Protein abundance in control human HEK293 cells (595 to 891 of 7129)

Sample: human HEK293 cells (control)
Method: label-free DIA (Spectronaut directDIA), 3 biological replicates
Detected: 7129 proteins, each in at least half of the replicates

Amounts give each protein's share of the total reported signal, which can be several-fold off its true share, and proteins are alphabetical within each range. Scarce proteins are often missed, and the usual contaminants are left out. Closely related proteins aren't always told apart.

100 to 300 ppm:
ACSL3
ADAR
AGPS
AIMP1
AK4
ALDH1B1
ALDH7A1
ANXA2
ANXA6
AP2B1
APEX1
APOO
ARHGDIA
ATAD3B
ATP1B1
BAG2
BOP1
BRD1
BTF3
BTF3L4
BUB1B
BUB3
CAP1
CCAR2
CDC27
CDC37
CDK1
CEPT1
CIRBP
CKMT1A
CLIC4
CNP
COA3
COA6
COPA
COQ3
COX5A
CPOX
CPSF6
CPVL
CSNK2A1
CSTB
CSTF2
CYC1
DAP3
DARS1
DAZAP1
DCTN2
DCTPP1
DDT
DDX1
DDX23
DDX42
DDX47
DKC1
DNAJA3
DNAJB1
DNAJC7
DNTTIP2
DPM1
DSG2
DSP
DTYMK
DYNC1H1
ECHS1
EIF2S1
EIF3A
EIF3C
EIF3E
EIF3J
EIF4B
EIF4G1
EIF5B
ELOB
EMC1
EPB41L3
EPPK1
EPRS1
ESD
ETF1
EXOSC10
FABP5
FAF1
FAM162A
FDXR
FHL1
FKBP10
FKBP2
FKBP3
FLOT1
FLOT2
FTSJ3
FXR2
GART
GCN1
GET3
GLOD4
GMPS
GNAS
GNB1
GRB2
GRWD1
HADH
HARS1
HCFC1
HDAC1
HDGF
HDLBP
HIBADH
HINT1
HK1
HLA-A
HMGB1
HMGB2
IARS2
IDH2
IK
IQGAP1
IRS4
ISYNA1
ITGB1
JPT2
KRR1
KTN1
LAMP1
LARP1
LARS1
LASP1
LCP1
LETM1
LIMA1
LIN7A
LRRC47
LSM1
LUC7L3
MAP4
MAPK1
MAT2A
MCM5
MDC1
MRE11
MRPL17
MRPL46
MRPS23
MRPS27
MRPS28
MRPS34
MRTO4
MTHFD1L
MTREX
MYH9
NAPA
NARS1
NAXE
NCSTN
NDUFA2
NDUFA5
NDUFAF1
NDUFAF3
NDUFV1
NENF
NNT
NOC3L
NOMO3/NOMO2
NPEPPS
NRAS
NSDHL
NSF
NUP107
NUP210
NUP50
OLA1
PABPC4
PAFAH1B3
PDCD11
PDLIM1
PEPD
PES1
PFDN2
PGRMC2
PIN4
PITRM1
PNP
POLDIP2
POLDIP3
PPA2
PPP2CB/PPP2CA
PQBP1
PRDX5
PSAT1
PSMA3
PSMB2
PSMB6
PSMC2
PSMC3
PSMC4
PSMD11
PSMD4
PSME1
PSME3
PWP2
QARS1
RAB18
RAB5A
RAD23B
RAD50
RARS1
RBM25
RDX
REEP5
RHOC
RNH1
RPL10
RPL18A
RPL34
RPL35A
RPS17
RPS23
RPS26
RRP12
RRP1B
RRS1
RTCB
RTN3
SAMM50
SCO1
SEC11A
SEC22B
SEC61G
SERBP1
SLC16A1
SLC25A1
SLC25A13
SMARCC1
SMC1A
SMC3
SMU1
SND1
SNRNP40
SNRPC
SNRPD1
SNRPGP15/SNRPG
SNW1
SRI
SRPRB
SRSF4
STIM1
STRAP
STUB1
SUGP2
SUGT1
SUPT4H1
SYNE1
TALDO1
TARDBP
TCERG1
THOC1
THOC2
TIA1
TIMM44
TIMM9
TMCO1
TMED10
TMED9
TMEM109
TMEM43
TMEM97
TMX3
TOMM5
TOMM7
TOMM70
TOP2B
TOR1AIP1
TPR
TRA2A
TRIP4
UBA2
UBE2V1
UBTF
UQCC2
USF2
USP14
UTP18
VARS1
VAT1
VCL
WDR18
WDR36
WDR43
WDR77
XAB2
YARS1
YBX3
YES1
YWHAG
ZC3H11A
ZFR